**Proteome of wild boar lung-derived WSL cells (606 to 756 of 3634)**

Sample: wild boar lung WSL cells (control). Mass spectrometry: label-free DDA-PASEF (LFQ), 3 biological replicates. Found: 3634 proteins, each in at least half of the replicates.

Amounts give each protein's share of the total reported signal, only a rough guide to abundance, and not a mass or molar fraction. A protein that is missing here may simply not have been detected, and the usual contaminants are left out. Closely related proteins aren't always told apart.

rank	gene or accession	protein name	abundance (%)	found in
606	ENSSSCP00000034386	ENSSSCG00000039782 stomatin like 2 - VGNC Symbol VGNC:93567	0.032	3/3
607	HPRT1	Hypoxanthine-guanine phosphoribosyltransferase	0.032	3/3
608	ENSSSCP00000071316	ENSSSCG00000009043 ATP binding cassette subfamily E member 1 - VGNC Symbol VGNC:84965	0.032	3/3
609	ENSSSCP00000031795	ENSSSCG00000016974 microtubule associated protein 1B - VGNC Symbol VGNC:89979	0.032	3/3
610	ENSSSCP00000056679	ENSSSCG00000033490 of 1 Hsap:high mobility group box 3 - HGNC:5004	0.032	3/3
611	ENSSSCP00000001145	ENSSSCG00000001075 DEK proto-oncogene - HGNC:2768	0.032	3/3
612	ENSSSCP00000062442	ENSSSCG00000008019 Jupiter microtubule associated homolog 2 - NCBI gene (formerly Entrezgene) 474165	0.032	3/3
613	ENSSSCP00000058666	ENSSSCG00000023761 heteroous nuclear ribonucleoprotein R - VGNC Symbol VGNC:88925	0.032	3/3
614	ENSSSCP00000041970	ENSSSCG00000014247 aldehyde dehydrogenase 7 family member A1 - VGNC Symbol VGNC:85243	0.032	3/3
615	ENSSSCP00000010435	ENSSSCG00000009772 of 1 Hsap:transmembrane p24 trafficking protein 2 - HGNC:16996	0.032	3/3
616	ENSSSCP00000053626	ENSSSCG00000001499 dystonin - HGNC:1090	0.032	3/3
617	ENSSSCP00000015251	ENSSSCG00000014337 eukaryotic translation termination factor 1 - VGNC Symbol VGNC:87800	0.032	3/3
618	ENSSSCP00000011378	ENSSSCG00000010679 eukaryotic translation initiation factor 3 subunit A - VGNC Symbol VGNC:87615	0.032	3/3
619	ENSSSCP00000032411	ENSSSCG00000032242 high mobility group AT-hook 1 - VGNC Symbol VGNC:103070	0.032	2/3
620	HADHA	Trifunctional enzyme subunit alpha, mitochondrial	0.032	3/3
621	ENSSSCP00000015070	ENSSSCG00000014170 calpastatin - VGNC Symbol VGNC:99603	0.031	3/3
622	ENSSSCP00000042351	ENSSSCG00000040570 chromosome 2 C11orf58 homolog - VGNC Symbol VGNC:85998	0.031	3/3
623	ENSSSCP00000007548	ENSSSCG00000007085 destrin actin depolymerizing factor - NCBI gene (formerly Entrezgene) 445516	0.031	3/3
624	ENSSSCP00000032503	ENSSSCG00000032031 glutaminyl-tRNA synthetase 1 - VGNC Symbol VGNC:92024	0.031	3/3
625	ENSSSCP00000059845	ENSSSCG00000010726 BUB3 mitotic checkpoint protein - VGNC Symbol VGNC:97905	0.031	3/3
626	ENSSSCP00000063223	ENSSSCG00000031593 nudix hydrolase 3 - NCBI gene (formerly Entrezgene) 100737442	0.031	3/3
627	ENSSSCP00000009776	ENSSSCG00000035622 ubiquitin conjugating enzyme E2 D3 - NCBI gene (formerly Entrezgene) 780418	0.031	3/3
628	ENSSSCP00000036518	ENSSSCG00000004199 erythrocyte membrane protein band 4.1 like 2 - VGNC Symbol VGNC:87723	0.031	3/3
629	ENSSSCP00000026619	ENSSSCG00000022823 minichromosome maintenance complex component 5 - VGNC Symbol VGNC:96415	0.031	3/3
630	ENSSSCP00000027187	ENSSSCG00000024550 ubiquinol-cytochrome c reductase complex III subunit X - VGNC Symbol VGNC:94727	0.031	3/3
631	ENSSSCP00000040937	ENSSSCG00000037510 dynein light chain roadblock-type 1 - VGNC Symbol VGNC:95642	0.031	3/3
632	ENSSSCP00000019950	ENSSSCG00000025488 minichromosome maintenance complex component 3 - VGNC Symbol VGNC:90074	0.031	3/3
633	ENSSSCP00000037472	ENSSSCG00000010204 BicC family RNA binding protein 1 - VGNC Symbol VGNC:85817	0.031	3/3
634	ENSSSCP00000017284	ENSSSCG00000036274 UDP glucuronosyltransferase 1 family polypeptide A6 - NCBI gene (formerly Entrezgene) 100152603	0.031	3/3
635	ENSSSCP00000058033	ENSSSCG00000037734 ubiquitin conjugating enzyme E2 M - VGNC Symbol VGNC:94648	0.031	3/3
636	ENSSSCP00000062209	ENSSSCG00000015844 glutathione-disulfide reductase - VGNC Symbol VGNC:96337	0.031	3/3
637	ENSSSCP00000022446	ENSSSCG00000028431 hydroxysteroid 17-beta dehydrogenase 4 - VGNC Symbol VGNC:99760	0.031	3/3
638	ENSSSCP00000069787	ENSSSCG00000028202 Ran GTPase activating protein 1 - HGNC:9854	0.031	3/3
639	ENSSSCP00000036857	ENSSSCG00000015689 aspartyl-tRNA synthetase 1 - VGNC Symbol VGNC:96140	0.031	3/3
640	ENSSSCP00000063318	ENSSSCG00000008569 hydroxyacyl-CoA dehydrogenase trifunctional multienzyme complex subunit beta - NCBI gene (formerly Entrezgene) 397017	0.031	3/3
641	ENSSSCP00000068557	ENSSSCG00000005072 proteasome 20S subunit alpha 3 - VGNC Symbol VGNC:91900	0.031	3/3
642	ENSSSCP00000025827	ENSSSCG00000026153 acetyl-CoA acetyltransferase 1 - VGNC Symbol VGNC:85004	0.031	3/3
643	ENSSSCP00000017885	ENSSSCG00000016877 nicotinamide nucleotide transhydrogenase - HGNC:7863	0.03	3/3
644	ENSSSCP00000040782	ENSSSCG00000034768 cytohesin 3 - VGNC Symbol VGNC:87136	0.03	3/3
645	ENSSSCP00000032934	ENSSSCG00000015434 synaptophysin like 1 - HGNC:11507	0.03	3/3
646	ARL3	ADP-ribosylation factor-like protein 3	0.03	3/3
647	ENSSSCP00000036377	ENSSSCG00000005038 proteasome 26S subunit ATPase 6 - VGNC Symbol VGNC:91917	0.03	3/3
648	ENSSSCP00000012379	ENSSSCG00000011616 COPI coat complex subunit gamma 1 - VGNC Symbol VGNC:86897	0.03	3/3
649	ENSSSCP00000000954	ENSSSCG00000000891 leukotriene A4 hydrolase - VGNC Symbol VGNC:89882	0.03	3/3
650	ENSSSCP00000051420	ENSSSCG00000032007 reticulon 4 - VGNC Symbol VGNC:92502	0.03	3/3
651	ENSSSCP00000002634	ENSSSCG00000002433 proteasome 26S subunit ATPase 1 - VGNC Symbol VGNC:91912	0.03	3/3
652	ENSSSCP00000021154	ENSSSCG00000008068 isoleucyl-tRNA synthetase 1 - HGNC:5330	0.03	3/3
653	ENSSSCP00000045828	ENSSSCG00000017047 clathrin interactor 1 - VGNC Symbol VGNC:86765	0.03	3/3
654	ENSSSCP00000046682	ENSSSCG00000015097 DEAD-box helicase 6 - VGNC Symbol VGNC:87233	0.03	3/3
655	ENSSSCP00000011734	ENSSSCG00000011000 DnaJ heat shock protein family (Hsp40) member A1 - NCBI gene (formerly Entrezgene) 100512008	0.03	3/3
656	ENSSSCP00000070305	ENSSSCG00000017422 FKBP prolyl isomerase 10 - VGNC Symbol VGNC:88143	0.03	3/3
657	ENSSSCP00000050334	ENSSSCG00000026414 descr. not available	0.03	3/3
658	ENSSSCP00000073925	ENSSSCG00000028420 eukaryotic translation initiation factor 4E - VGNC Symbol VGNC:87626	0.03	3/3
659	ENSSSCP00000016481	ENSSSCG00000015545 glutamate-ammonia ligase - NCBI gene (formerly Entrezgene) 396944	0.03	3/3
660	ENSSSCP00000059771	ENSSSCG00000013297 CD44 molecule - VGNC Symbol VGNC:99614	0.03	3/3
661	ENSSSCP00000025656	ENSSSCG00000011961 trafficking from ER to golgi regulator - VGNC Symbol VGNC:93921	0.03	3/3
662	SDHC	Succinate dehydrogenase cytochrome b560 subunit, mitochondrial	0.03	3/3
663	ENSSSCP00000006947	ENSSSCG00000006520 secretory carrier membrane protein 3 - VGNC Symbol VGNC:92607	0.03	3/3
664	ENSSSCP00000022710	ENSSSCG00000026302 marker of proliferation Ki-67 - VGNC Symbol VGNC:90244	0.03	3/3
665	ENSSSCP00000018854	ENSSSCG00000017796 bleomycin hydrolase - HGNC:1059	0.03	3/3
666	ENSSSCP00000039122	ENSSSCG00000033299 filamin A - VGNC Symbol VGNC:88155	0.03	3/3
667	ENSSSCP00000072735	ENSSSCG00000017015 arginyl-tRNA synthetase 1 - VGNC Symbol VGNC:92099	0.03	3/3
668	ENSSSCP00000030822	ENSSSCG00000008675 leucine zipper and EF-hand containing transmembrane protein 1 - VGNC Symbol VGNC:89687	0.03	3/3
669	ENSSSCP00000040667	ENSSSCG00000033757 FKBP prolyl isomerase 2 - VGNC Symbol VGNC:99652	0.029	3/3
670	ENSSSCP00000020740	ENSSSCG00000028019 leucine rich repeat containing 59 - VGNC Symbol VGNC:98082	0.029	3/3
671	ENSSSCP00000012019	ENSSSCG00000011274 catenin beta 1 - VGNC Symbol VGNC:87065	0.029	3/3
672	ENSSSCP00000009232	ENSSSCG00000008659 acid phosphatase 1 - VGNC Symbol VGNC:96914	0.029	3/3
673	ENSSSCP00000013880	ENSSSCG00000013052 reticulon 3 - VGNC Symbol VGNC:92501	0.029	3/3
674	ENSSSCP00000038233	ENSSSCG00000032914 mesencephalic astrocyte derived neurotrophic factor - VGNC Symbol VGNC:89973	0.029	3/3
675	ENSSSCP00000061423	ENSSSCG00000017822 replication protein A1 - VGNC Symbol VGNC:92413	0.029	3/3
676	ENSSSCP00000014507	ENSSSCG00000013647 cell division cycle 37 HSP90 cochaperone - VGNC Symbol VGNC:86450	0.029	3/3
677	ENSSSCP00000072937	ENSSSCG00000015842 protein phosphatase 2 catalytic subunit beta - VGNC Symbol VGNC:96501	0.029	3/3
678	ENSSSCP00000010925	ENSSSCG00000010247 DExD-box helicase 21 - VGNC Symbol VGNC:87215	0.029	3/3
679	ENSSSCP00000070879	ENSSSCG00000017168 septin 9 - VGNC Symbol VGNC:92726	0.029	3/3
680	ENSSSCP00000053141	ENSSSCG00000015857 UDP-glucose glycoprotein glucosyltransferase 1 - VGNC Symbol VGNC:95646	0.029	3/3
681	ENSSSCP00000067918	ENSSSCG00000000253 keratin 18 - VGNC Symbol VGNC:89580	0.029	3/3
682	ENSSSCP00000062956	ENSSSCG00000030225 transformer 2 beta homolog - VGNC Symbol VGNC:94354	0.029	3/3
683	ENSSSCP00000036066	ENSSSCG00000040793 cathepsin D - NCBI gene (formerly Entrezgene) 494568	0.029	3/3
684	ENSSSCP00000043065	ENSSSCG00000032164 proliferation and apoptosis adaptor protein 15 - VGNC Symbol VGNC:98181	0.029	3/3
685	ENSSSCP00000013941	ENSSSCG00000013107 pre-mRNA processing factor 19 - VGNC Symbol VGNC:91839	0.029	3/3
686	ENSSSCP00000006058	ENSSSCG00000005654 spectrin alpha non-erythrocytic 1 - VGNC Symbol VGNC:93434	0.029	3/3
687	ENSSSCP00000057604	ENSSSCG00000006752 cold shock domain containing E1 - VGNC Symbol VGNC:87029	0.029	3/3
688	ENSSSCP00000018371	ENSSSCG00000017339 N-myristoyltransferase 1 - VGNC Symbol VGNC:90802	0.029	3/3
689	ENSSSCP00000053762	ENSSSCG00000000146 myosin heavy chain 11 - VGNC Symbol VGNC:90510	0.029	3/3
690	ENSSSCP00000019383	ENSSSCG00000030510 fibrillarin - VGNC Symbol VGNC:88022	0.028	3/3
691	CYCS	Cytochrome c	0.028	3/3
692	ENSSSCP00000055095	ENSSSCG00000037131 clathrin light chain A - VGNC Symbol VGNC:86787	0.028	3/3
693	ENSSSCP00000056480	ENSSSCG00000014036 transmembrane p24 trafficking protein 9 - VGNC Symbol VGNC:100875	0.028	3/3
694	ENSSSCP00000060526	ENSSSCG00000017513 aminopeptidase puromycin sensitive - VGNC Symbol VGNC:98157	0.028	3/3
695	ENSSSCP00000054594	ENSSSCG00000032655 Aly/REF export factor - VGNC Symbol VGNC:98973	0.028	3/3
696	ENSSSCP00000004478	ENSSSCG00000004145 ABRA C-terminal like - VGNC Symbol VGNC:103020	0.028	3/3
697	CSTB	Cystatin-B	0.028	3/3
698	ENSSSCP00000040435	ENSSSCG00000006203 COP9 signalosome subunit 5 - VGNC Symbol VGNC:86901	0.028	3/3
699	ENSSSCP00000047454	ENSSSCG00000017694 acetyl-CoA carboxylase alpha - VGNC Symbol VGNC:84997	0.028	3/3
700	ENSSSCP00000027401	ENSSSCG00000020817 ribosomal protein S16 - VGNC Symbol VGNC:98606	0.028	3/3
701	ENSSSCP00000000178	ENSSSCG00000000171 cytoskeleton associated protein 4 - VGNC Symbol VGNC:86716	0.028	3/3
702	ENSSSCP00000017239	ENSSSCG00000016272 proteasome 26S subunit non-ATPase 1 - VGNC Symbol VGNC:96511	0.028	3/3
703	ENSSSCP00000027288	ENSSSCG00000027840 of 1 Hsap:COPI coat complex subunit epsilon - HGNC:2234	0.028	3/3
704	ENSSSCP00000063983	ENSSSCG00000013299 APAF1 interacting protein - VGNC Symbol VGNC:85411	0.028	3/3
705	ENSSSCP00000034800	ENSSSCG00000028228 exportin 1 - VGNC Symbol VGNC:95003	0.028	3/3
706	STAT1	Signal transducer and activator of transcription 1	0.028	3/3
707	ENSSSCP00000010450	ENSSSCG00000009788 density regulated re-initiation and release factor - VGNC Symbol VGNC:97963	0.028	3/3
708	ENSSSCP00000063205	ENSSSCG00000007026 voltage dependent anion channel 3 - VGNC Symbol VGNC:95562	0.028	3/3
709	ENSSSCP00000037584	ENSSSCG00000046295 prefoldin subunit 5 - HGNC:8869	0.028	3/3
710	ENSSSCP00000037188	ENSSSCG00000006553 ubiquitin associated protein 2 like - VGNC Symbol VGNC:94635	0.028	3/3
711	ENSSSCP00000002919	ENSSSCG00000002704 lysyl-tRNA synthetase 1 - VGNC Symbol VGNC:89302	0.028	3/3
712	ENSSSCP00000072797	ENSSSCG00000008428 mutS homolog 2 - VGNC Symbol VGNC:90418	0.028	3/3
713	ENSSSCP00000071259	ENSSSCG00000012657 apoptosis inducing factor mitochondria associated 1 - VGNC Symbol VGNC:85198	0.028	3/3
714	TES	Testin	0.027	3/3
715	ENSSSCP00000015859	ENSSSCG00000040401 eukaryotic translation elongation factor 1 alpha 2 - VGNC Symbol VGNC:96262	0.027	3/3
716	ENSSSCP00000026257	ENSSSCG00000027946 major vault protein - VGNC Symbol VGNC:90491	0.027	3/3
717	ENSSSCP00000032561	ENSSSCG00000006156 tumor protein D52 - VGNC Symbol VGNC:98383	0.027	3/3
718	ENSSSCP00000050051	ENSSSCG00000040735 dimethylarginine dimethylaminohydrolase 1 - VGNC Symbol VGNC:87200	0.027	3/3
719	ENSSSCP00000045513	ENSSSCG00000032472 solute carrier family 25 member 11 - VGNC Symbol VGNC:92991	0.027	3/3
720	ENSSSCP00000037726	ENSSSCG00000035564 minichromosome maintenance complex component 6 - VGNC Symbol VGNC:96416	0.027	3/3
721	ENSSSCP00000040137	ENSSSCG00000003555 high mobility group nucleosomal binding domain 2 - NCBI gene (formerly Entrezgene) 100524500	0.027	3/3
722	ENSSSCP00000054427	ENSSSCG00000000104 DEAD-box helicase 17 - VGNC Symbol VGNC:103229	0.027	3/3
723	ENSSSCP00000040910	ENSSSCG00000034811 quinoid dihydropteridine reductase - VGNC Symbol VGNC:98232	0.027	3/3
724	ENSSSCP00000046798	ENSSSCG00000002963 eukaryotic translation initiation factor 3 subunit K - VGNC Symbol VGNC:87622	0.027	3/3
725	ENSSSCP00000017086	ENSSSCG00000016127 NADH:ubiquinone oxidoreductase core subunit S1 - VGNC Symbol VGNC:96436	0.027	3/3
726	ENSSSCP00000049424	ENSSSCG00000034012 caspase 3 - NCBI gene (formerly Entrezgene) 397244	0.027	3/3
727	PSMB7	Proteasome subunit beta type-7	0.027	3/3
728	ENSSSCP00000037368	ENSSSCG00000010281 prosaposin - NCBI gene (formerly Entrezgene) 100153167	0.027	3/3
729	ENSSSCP00000026667	ENSSSCG00000023296 centromere protein E - VGNC Symbol VGNC:86547	0.027	3/3
730	ENSSSCP00000017666	ENSSSCG00000016677 glycyl-tRNA synthetase 1 - VGNC Symbol VGNC:88352	0.027	3/3
731	ENSSSCP00000018786	ENSSSCG00000017731 proteasome 26S subunit non-ATPase 11 - VGNC Symbol VGNC:91919	0.027	3/3
732	ENSSSCP00000069256	ENSSSCG00000014565 of 3 Hsap:interferon induced transmembrane protein 3 - HGNC:5414	0.027	3/3
733	ENSSSCP00000037913	ENSSSCG00000032556 aldolase fructose-bisphosphate A - VGNC Symbol VGNC:102549	0.027	2/3
734	ENSSSCP00000004833	ENSSSCG00000004480 cytochrome c oxidase subunit 7A2 - VGNC Symbol VGNC:103050	0.027	3/3
735	ENSSSCP00000055637	ENSSSCG00000013285 apoptosis inhibitor 5 - VGNC Symbol VGNC:85410	0.027	3/3
736	EIF4A3	Eukaryotic initiation factor 4A-III	0.027	3/3
737	ENSSSCP00000003916	ENSSSCG00000003612 eukaryotic translation initiation factor 3 subunit I - VGNC Symbol VGNC:97046	0.027	3/3
738	ENSSSCP00000055165	ENSSSCG00000033919 doublecortin like kinase 1 - HGNC:2700	0.027	3/3
739	ENSSSCP00000004218	ENSSSCG00000003903 of 2 Hsap:ubiquinol-cytochrome c reductase hinge protein - HGNC:12590	0.027	3/3
740	ENSSSCP00000035019	ENSSSCG00000026239 VPS35 retromer complex component - VGNC Symbol VGNC:94848	0.026	3/3
741	ENSSSCP00000071932	ENSSSCG00000006260 lysophospholipase 1 - VGNC Symbol VGNC:98817	0.026	3/3
742	ENSSSCP00000051116	ENSSSCG00000039390 eukaryotic translation initiation factor 3 subunit B - HGNC:3280	0.026	3/3
743	ENSSSCP00000041779	ENSSSCG00000037445 of 1 Hsap:GrpE like 1 mitochondrial - HGNC:19696	0.026	3/3
744	ENSSSCP00000059680	ENSSSCG00000028620 ATP binding cassette subfamily D member 3 - VGNC Symbol VGNC:84963	0.026	3/3
745	ENSSSCP00000009188	ENSSSCG00000008619 DEAD-box helicase 1 - VGNC Symbol VGNC:87213	0.026	3/3
746	ENSSSCP00000046525	ENSSSCG00000025323 splicing factor 3b subunit 3 - VGNC Symbol VGNC:92772	0.026	3/3
747	ENSSSCP00000025138	ENSSSCG00000024776 small nuclear ribonucleoprotein polypeptide G - HGNC:11163	0.026	3/3
748	ENSSSCP00000062571	ENSSSCG00000011639 SRP receptor subunit beta - VGNC Symbol VGNC:93466	0.026	3/3
749	ENSSSCP00000003248	ENSSSCG00000002998 small nuclear ribonucleoprotein polypeptide A - VGNC Symbol VGNC:98616	0.026	3/3
750	ENSSSCP00000033611	ENSSSCG00000011662 COPI coat complex subunit beta 2 - VGNC Symbol VGNC:86896	0.026	3/3
751	ENSSSCP00000050044	ENSSSCG00000005373 N-acetylneuraminate synthase - NCBI gene (formerly Entrezgene) 100155883	0.026	3/3
752	ENSSSCP00000040850	ENSSSCG00000038086 enoyl-CoA hydratase short chain 1 - NCBI gene (formerly Entrezgene) 100156927	0.026	3/3
753	ENSSSCP00000056069	ENSSSCG00000029163 branched chain amino acid transaminase 1 - VGNC Symbol VGNC:85773	0.026	3/3
754	ENSSSCP00000068048	ENSSSCG00000024692 ribosome binding protein 1 - VGNC Symbol VGNC:95474	0.026	3/3
755	ENSSSCP00000025862		0.026	3/3
756	ENSSSCP00000047802	ENSSSCG00000032947 serine and arginine repetitive matrix 1 - VGNC Symbol VGNC:93467	0.026	3/3